## Mouse tibial bone marrow in adenine-induced chronic kidney disease versus control diet (1 to 166 of 332)

Male C57BL/6 mice were fed a diet with added adenine for six weeks to cause chronic kidney disease, or the same diet without adenine. Both groups received vehicle injections. Tibial marrow was collected by centrifugation.

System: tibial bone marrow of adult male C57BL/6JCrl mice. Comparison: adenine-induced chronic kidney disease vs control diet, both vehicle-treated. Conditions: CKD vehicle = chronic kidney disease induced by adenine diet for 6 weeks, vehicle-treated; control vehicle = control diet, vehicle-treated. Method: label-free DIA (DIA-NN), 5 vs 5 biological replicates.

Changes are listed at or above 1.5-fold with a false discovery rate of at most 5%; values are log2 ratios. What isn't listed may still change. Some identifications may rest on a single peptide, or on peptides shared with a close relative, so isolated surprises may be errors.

Of 8966 proteins compared, 155 were higher and 177 lower in “CKD vehicle” than in “control vehicle”.

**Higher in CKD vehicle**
Apcs (Serum amyloid P-component) [P12246]: +3.5, 5/5 agree, q=0.0002; Hist2h2aa1 (Histone H2A type 2-A) [Q6GSS7]: +2.6, 5/5 agree, q=0.02; Epn3 (Epsin-3) [Q91W69]: +2.1, 3/3 agree, q=0.03; Thrsp (Thyroid hormone-inducible hepatic protein) [Q62264]: +2.1, 5/5 agree, q=0.002; Itih4 (Inter alpha-trypsin inhibitor, heavy chain 4) [A6X935]: +2.0, 5/5 agree, q=2e-05; Itih3 (Inter-alpha-trypsin inhibitor heavy chain H3) [Q61704]: +2.0, 5/5 agree, q=2e-05; Dapl1 (Death-associated protein-like 1) [Q9D757]: +1.8, 4/4 agree, q=0.04; Serpina3m (Serine protease inhibitor A3M) [Q03734]: +1.7, 5/5 agree, q=0.002; Ctsk (Cathepsin K) [P55097]: +1.6, 5/5 agree, q=0.02; Agt (Angiotensinogen) [A0A5F8MPW1]: +1.5, 5/5 agree, q=0.0001; Cstdc5 (Cystatin domain containing 5) [Q497J0]: +1.5, 5/5 agree, q=0.0009; Scd1 (Acyl-CoA desaturase 1) [P13516]: +1.4, 5/5 agree, q=0.002; Ticam2 (TIR domain-containing adapter molecule 2) [Q8BJQ4]: +1.4, 4/4 agree, q=0.009; Cstdc4 (Cystatin domain containing 4) [B2RV77]: +1.4, 5/5 agree, q=0.0009; Cyp2f2 (Cytochrome P450 2F2) [P33267]: +1.3, 5/5 agree, q=0.0004; Ambp (Protein AMBP) [Q07456]: +1.3, 5/5 agree, q=6e-05; Apoa4 (Apolipoprotein A-IV) [P06728]: +1.3, 5/5 agree, q=0.0002; Apob (Apolipoprotein B-100) [E9Q414]: +1.3, 5/5 agree, q=0.0004; Tmem163 (Transmembrane protein 163) [Q8C996]: +1.3, 5/5 agree, q=0.02; Aldh1a2 (Retinal dehydrogenase 2) [Q62148]: +1.3, 5/5 agree, q=0.0004; Plin1 (Perilipin-1) [Q8CGN5]: +1.3, 5/5 agree, q=0.0003.
Hrg (Histidine-rich glycoprotein) [Q9ESB3]: +1.2, 5/5 agree, q=0.0004; Ces1b (Carboxylic ester hydrolase) [D3Z5G7]: +1.2, 5/5 agree, q=0.0006; Sult1a1 (Sulfotransferase) [E9QNL5]: +1.2, 5/5 agree, q=0.001; Rnase4 (Ribonuclease 4) [Q8C7E4]: +1.2, 5/5 agree, q=0.0009; Stfa2 (Stefin-2) [P35174]: +1.2, 5/5 agree, q=0.001; Fetub (Fetuin-B) [Q9QXC1]: +1.1, 5/5 agree, q=0.0006; Serpina3n (Serine (or cysteine) peptidase inhibitor, clade A, member 3N) [G3X8T9]: +1.1, 5/5 agree, q=0.002; Kng2 (Kininogen 2) [Q6S9I0]: +1.1, 5/5 agree, q=0.0003; Ftl1 (Ferritin) [Q9CPX4]: +1.1, 5/5 agree, q=0.003; Fgg (Fibrinogen gamma chain) [Q8VCM7]: +1.1, 5/5 agree, q=0.0003; Cr2 (Complement receptor type 2) [P19070]: +1.1, 5/5 agree, q=0.01; Crp (C-reactive protein) [P14847]: +1.1, 5/5 agree, q=0.002; Marveld1 (MARVEL domain-containing protein 1) [Q7TQJ1]: +1.1, 4/4 agree, q=0.03; Tmem161b (Transmembrane protein 161B) [Q8C2L6]: +1.1, 2/2 agree, q=0.03; Kng1 (Kininogen-1) [O08677]: +1.1, 5/5 agree, q=0.0001; Orm1 (Alpha-1-acid glycoprotein 1) [Q60590]: +1.1, 5/5 agree, q=0.001; Hpx (Hemopexin) [Q91X72]: +1.1, 5/5 agree, q=0.0004; Hkdc1 (Hexokinase HKDC1) [Q91W97]: +1.0, 4/4 agree, q=0.03; Ms4a4a (Membrane-spanning 4-domains, subfamily A, member 4A) [A0A087WRT7]: +1.0, 5/5 agree, q=0.04; Cyp1b1 (Cytochrome P450 1B1) [Q64429]: +1.0, 5/5 agree, q=0.0006; Stfa1 (Stefin-1) [P35175]: +1.0, 5/5 agree, q=0.001.
Cfd (Complement factor D) [P03953]: +1.0, 5/5 agree, q=0.0008; Fmo1 (Flavin-containing monooxygenase 1) [P50285]: +1.0, 5/5 agree, q=2e-05; Retn (Resistin) [Q99P87]: +1.0, 5/5 agree, q=0.04; C4b (Complement C4-B) [P01029]: +1.0, 5/5 agree, q=0.0004; Cfh (Complement factor H) [P06909]: +1.0, 5/5 agree, q=0.0003; Dclk1 (Serine/threonine-protein kinase DCLK1) [Q9JLM8]: +1.0, 5/5 agree, q=0.002; Fgb (Fibrinogen beta chain) [Q8K0E8]: +1.0, 5/5 agree, q=0.0006; Acss3 (Acyl-CoA synthetase short-chain family member 3, mitochondrial) [Q14DH7]: +1.0, 4/5 agree, q=0.04; Fga (Fibrinogen alpha chain) [E9PV24]: +1.0, 5/5 agree, q=0.0006; Gpld1 (Phosphatidylinositol-glycan-specific phospholipase D) [Q8VCU2]: +1.0, 5/5 agree, q=0.0006; Ighg2b (Immunoglobulin heavy constant gamma 2B) [A0A075B5P3]: +1.0, 5/5 agree, q=0.003; Serpina10 (Protein Z-dependent protease inhibitor) [Q8R121]: +0.9, 5/5 agree, q=0.0004; Hp (Haptoglobin) [Q61646]: +0.9, 5/5 agree, q=0.0008; Proz (Vitamin K-dependent protein Z) [Q9CQW3]: +0.9, 5/5 agree, q=0.007; Prune2 (Protein prune homolog 2) [Q52KR3]: +0.9, 5/5 agree, q=0.03; Apod (Apolipoprotein D) [P51910]: +0.9, 5/5 agree, q=0.002; Aoc3 (Amine oxidase [copper-containing] 3) [O70423]: +0.9, 5/5 agree, q=0.002; Lrg1 (Leucine-rich HEV glycoprotein) [Q91XL1]: +0.9, 5/5 agree, q=0.003; Apoh (Beta-2-glycoprotein 1) [Q01339]: +0.9, 5/5 agree, q=0.0003; Cpb2 (Carboxypeptidase B2) [Q9JHH6]: +0.9, 5/5 agree, q=0.002; C5 (Complement C5) [P06684]: +0.9, 5/5 agree, q=0.001.
Stfa3 (Stefin-3) [P35173]: +0.9, 5/5 agree, q=0.005; Ighv7-3 (Immunoglobulin heavy variable 7-3) [A0A075B5R2]: +0.9, 5/5 agree, q=0.02; Dpep2 (Dipeptidase) [A0A2K6EDK8]: +0.9, 4/4 agree, q=0.02; Cd8b (T-cell surface glycoprotein CD8 beta chain) [P10300]: +0.9, 5/5 agree, q=0.04; Pon1 (Serum paraoxonase/arylesterase 1) [P52430]: +0.9, 5/5 agree, q=0.006; Ces1c (Carboxylesterase 1C) [P23953]: +0.9, 5/5 agree, q=0.0009; Amy1 (Alpha-amylase 1) [P00687]: +0.9, 5/5 agree, q=0.02; C1qa (Complement C1q subcomponent subunit A) [P98086]: +0.8, 5/5 agree, q=0.0008; Serpinf2 (Alpha-2-antiplasmin) [Q61247]: +0.8, 5/5 agree, q=0.0009; Cela1 (Chymotrypsin-like elastase family member 1) [Q91X79]: +0.8, 4/4 agree, q=0.04; Mbl2 (Mannose-binding protein C) [P41317]: +0.8, 5/5 agree, q=0.006; Ighd (Immunoglobulin heavy constant delta) [A0A0A6YXD7]: +0.8, 5/5 agree, q=0.008; Tmsb4x (Thymosin beta-4) [P20065]: +0.8, 5/5 agree, q=0.01; Fah (Fumarylacetoacetase) [P35505]: +0.8, 5/5 agree, q=0.0002; Cfi (Complement factor I) [Q61129]: +0.8, 5/5 agree, q=0.0004; Pak3 (Serine/threonine-protein kinase PAK 3) [Q61036]: +0.8, 5/5 agree, q=0.04; Lpl (Lipoprotein lipase) [P11152]: +0.8, 5/5 agree, q=0.0008.

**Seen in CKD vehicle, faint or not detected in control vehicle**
Orm2 (Alpha-1-acid glycoprotein 2) [P07361]: 5/5 replicates; Tnfsf14 (Tumor necrosis factor ligand superfamily member 14) [Q9QYH9]: 5/5 replicates; Sirpb1c (Signal-regulatory protein beta 1C) [K7N6K7]: 4/5 replicates.

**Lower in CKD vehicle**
Mup20 (Major urinary protein 20) [Q5FW60]: -2.5, 2/2 agree, q=0.02; Mup1 (Major urinary protein 1) [P11588]: -2.0, 3/3 agree, q=0.01; Mup14 (Major urinary protein 12) [A2CEK7]: -1.8, 5/5 agree, q=0.008; Serpina1e (Alpha-1-antitrypsin 1-5) [Q00898]: -1.5, 5/5 agree, q=0.005; Slc6a9 (Sodium- and chloride-dependent glycine transporter 1) [P28571]: -1.4, 5/5 agree, q=0.0006; Q3U7U4 (Transmembrane protein C1orf162 homolog): -1.3, 5/5 agree, q=0.007; Tmem97 (Sigma intracellular receptor 2) [Q8VD00]: -1.2, 5/5 agree, q=0.01; Ccdc32 (Coiled-coil domain-containing protein 32) [Q8BS39]: -1.2, 4/4 agree, q=0.02; C6 (Complement component C6) [E9Q6D8]: -1.2, 5/5 agree, q=0.0009; Serpina1c (Serine (or cysteine) peptidase inhibitor, clade A, member 1C) [A0A0R4J0X5]: -1.2, 5/5 agree, q=0.04; Icam4 (Intercellular adhesion molecule 4) [Q9ERM2]: -1.2, 5/5 agree, q=0.0004; Rgcc (Regulator of cell cycle RGCC) [Q9DBX1]: -1.2, 5/5 agree, q=0.005; Ahsp (Alpha-hemoglobin-stabilizing protein) [Q9CY02]: -1.2, 5/5 agree, q=0.0008; Tspan33 (Tetraspanin-33) [Q8R3S2]: -1.2, 5/5 agree, q=0.0008; Stard3nl (STARD3 N-terminal-like protein) [Q9DCI3]: -1.1, 2/2 agree, q=0.04; Iap (IgE-binding protein) [P03975]: -1.1, 5/5 agree, q=0.009; Mns1 (Meiosis-specific nuclear structural protein 1) [Q61884]: -1.1, 4/4 agree, q=0.0009; Mt-Cyb (Cytochrome b) [P00158]: -1.0, 5/5 agree, q=0.02; Dut (Deoxyuridine 5'-triphosphate nucleotidohydrolase) [Q9CQ43]: -1.0, 5/5 agree, q=0.02; Josd2 (Josephin-2) [Q9CR30]: -1.0, 4/4 agree, q=0.006; Marchf8 (E3 ubiquitin-protein ligase MARCHF8) [Q9DBD2]: -1.0, 5/5 agree, q=0.01; Eif2ak1 (Eukaryotic translation initiation factor 2-alpha kinase 1) [Q9Z2R9]: -1.0, 5/5 agree, q=0.0009; Fbxo5 (F-box only protein 5) [Q7TSG3]: -1.0, 5/5 agree, q=0.02.
Mier3 (Mesoderm induction early response protein 3) [Q3UHF3]: -1.0, 5/5 agree, q=0.0009; Hemgn (Hemogen) [Q9ERZ0]: -1.0, 5/5 agree, q=0.002; Ptma (Prothymosin alpha) [P26350]: -1.0, 5/5 agree, q=0.03; Cd209d (CD209 antigen-like protein D) [Q91ZW8]: -1.0, 3/3 agree, q=0.05; Otud5 (OTU domain-containing protein 5) [Q3U2S4]: -0.9, 5/5 agree, q=0.001; Gm7694 (Predicted gene 7694) [J3QNH8]: -0.9, 5/5 agree, q=0.04; Tal1 (T-cell acute lymphocytic leukemia protein 1 homolog) [P22091]: -0.9, 5/5 agree, q=0.002; Trim10 (Tripartite motif-containing protein 10) [Q9WUH5]: -0.9, 5/5 agree, q=0.0009; Topors (E3 ubiquitin-protein ligase Topors) [Q80Z37]: -0.9, 4/4 agree, q=0.03; Atp1b2 (Sodium/potassium-transporting ATPase subunit beta-2) [P14231]: -0.9, 5/5 agree, q=0.004; Pnkd (Paroxysmal nonkinesiogenic dyskinesia) [A0A0R4J1J1]: -0.9, 5/5 agree, q=0.04; Homer1 (Homer protein homolog 1) [Q9Z2Y3]: -0.9, 5/5 agree, q=0.02; Dnaja4 (DnaJ homolog subfamily A member 4) [Q9JMC3]: -0.9, 5/5 agree, q=0.002; Slc35e2a (Solute carrier family 35 member E2A) [Q8C811]: -0.9, 3/3 agree, q=0.02; Slc38a5 (Sodium-coupled neutral amino acid transporter 5) [Q3U1J0]: -0.9, 5/5 agree, q=0.001; Btnl10 (Butyrophilin-like protein 10) [Q9JK39]: -0.9, 5/5 agree, q=0.004; Cpox (Oxygen-dependent coproporphyrinogen-III oxidase, mitochondrial) [P36552]: -0.9, 5/5 agree, q=0.0005; Higd1a (HIG1 domain family member 1A, mitochondrial) [Q9JLR9]: -0.9, 2/2 agree, q=0.04; Slc25a37 (Mitoferrin-1) [Q920G8]: -0.9, 5/5 agree, q=0.0009; Sox6 (Transcription factor SOX-6) [P40645]: -0.9, 5/5 agree, q=0.0009; Trak2 (Trafficking protein, kinesin binding 2) [Q6P9N8]: -0.9, 5/5 agree, q=0.01; C1qbp (Complement component 1 Q subcomponent-binding protein, mitochondrial) [Q8R5L1]: -0.9, 4/5 agree, q=0.05; Ybx1 (Y-box-binding protein 1) [P62960]: -0.9, 5/5 agree, q=0.03.
Fn3k (Fructosamine-3-kinase) [Q9ER35]: -0.8, 5/5 agree, q=0.002; Tmod1 (Tropomodulin-1) [P49813]: -0.8, 5/5 agree, q=0.005; Tcf12 (Transcription factor 12) [Q61286]: -0.8, 5/5 agree, q=0.02; Pclaf (PCNA-associated factor) [Q9CQX4]: -0.8, 5/5 agree, q=0.001; Mtfp1 (Mitochondrial fission process protein 1) [Q9CRB8]: -0.8, 5/5 agree, q=0.01; Uqcc2 (Ubiquinol-cytochrome c reductase complex assembly factor 2) [Q9CQY6]: -0.8, 4/5 agree, q=0.05; Tlcd4 (TLC domain-containing protein 4) [Q8CGF5]: -0.8, 5/5 agree, q=0.01; D030056L22Rik (RIKEN cDNA D030056L22 gene) [Q3U2A5]: -0.8, 4/4 agree, q=0.007; Cks2 (Cyclin-dependent kinases regulatory subunit 2) [P56390]: -0.8, 5/5 agree, q=0.003; Rhag (Ammonium transporter Rh type A) [Q9QUT0]: -0.8, 5/5 agree, q=0.03; Incenp (Inner centromere protein) [Q9WU62]: -0.8, 5/5 agree, q=0.002; Alad (Delta-aminolevulinic acid dehydratase) [P10518]: -0.8, 5/5 agree, q=0.0009; Ntaq1 (Protein N-terminal glutamine amidohydrolase) [Q80WB5]: -0.8, 4/4 agree, q=0.02; Fam210b (Protein FAM210B, mitochondrial) [Q9D8B6]: -0.8, 5/5 agree, q=0.03; Prc1 (Protein regulator of cytokinesis 1) [Q99K43]: -0.8, 5/5 agree, q=0.002; Hmgn1 (Non-histone chromosomal protein HMG-14) [P18608]: -0.8, 5/5 agree, q=0.04; Ckap2l (Cytoskeleton-associated protein 2-like) [Q7TS74]: -0.8, 2/2 agree, q=0.04; Cdc6 (Cell division control protein 6 homolog) [O89033]: -0.8, 4/4 agree, q=0.007; Nusap1 (Nucleolar and spindle-associated protein 1) [Q9ERH4]: -0.8, 5/5 agree, q=0.01; Uqcrh (Cytochrome b-c1 complex subunit 6, mitochondrial) [P99028]: -0.8, 5/5 agree, q=0.02; Spice1 (Spindle and centriole-associated protein 1) [Q8C804]: -0.8, 3/3 agree, q=0.03; Sgo1 (Shugoshin 1) [Q9CXH7]: -0.8, 5/5 agree, q=0.002; Hjurp (Holliday junction recognition protein) [Q6PG16]: -0.8, 5/5 agree, q=0.004.
Alas2 (5-aminolevulinate synthase, erythroid-specific, mitochondrial) [P08680]: -0.8, 5/5 agree, q=0.0006; Amd2/Amd1 (S-adenosylmethionine decarboxylase proenzyme 2) [D3Z6H8]: -0.8, 5/5 agree, q=0.04; Sec14l2 (SEC14-like protein 2) [Q99J08]: -0.8, 5/5 agree, q=0.002; Gch1 (GTP cyclohydrolase 1) [Q05915]: -0.8, 5/5 agree, q=0.002; Tnfrsf14 (Tumor necrosis factor receptor superfamily, member 14 (herpesvirus entry mediator)) [A0A1W2P7D5]: -0.8, 5/5 agree, q=0.01; Atpaf2 (ATP synthase mitochondrial F1 complex assembly factor 2) [Q91YY4]: -0.8, 4/4 agree, q=0.03; Sgcb (Beta-sarcoglycan) [P82349]: -0.8, 4/4 agree, q=0.04; Uros (Uroporphyrinogen-III synthase) [P51163]: -0.8, 5/5 agree, q=0.0004; Prnp (Major prion protein) [P04925]: -0.8, 5/5 agree, q=0.01; Tmcc2 (Transmembrane and coiled-coil domains protein 2) [Q80W04]: -0.8, 5/5 agree, q=0.006; Cd82 (CD82 antigen) [P40237]: -0.8, 5/5 agree, q=0.005.

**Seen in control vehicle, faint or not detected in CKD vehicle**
Hlf/Dbp (Hepatic leukemia factor) [Q8BW74]: 4/5 replicates; Hspb8 (Heat shock protein beta-8) [Q9JK92]: 4/5 replicates; Smox (Spermine oxidase) [Q99K82]: 5/5 replicates.

Kidney disease raised adipocyte proteins (perilipin-1, stearoyl-CoA desaturase 1, resistin, THRSP), in line with marrow fat accumulation. It lowered red-cell precursor proteins such as alpha-haemoglobin-stabilising protein, ICAM-4, hemogen and porphobilinogen deaminase, consistent with the anaemia of kidney disease. The higher plasma proteins may come partly from blood.